## PBANKA_1125600 pyruvate kinase, putative in Plasmodium berghei

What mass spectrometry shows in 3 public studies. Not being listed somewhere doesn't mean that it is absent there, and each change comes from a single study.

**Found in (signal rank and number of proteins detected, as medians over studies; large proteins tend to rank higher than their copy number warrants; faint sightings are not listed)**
  zygotes  no. 16 of 1200 (1 study)
  salivary gland (Anopheles gambiae with Plasmodium berghei)  no. 500 of 3000 (1 study)
  schizonts  no. 700 of 1800 (1 study)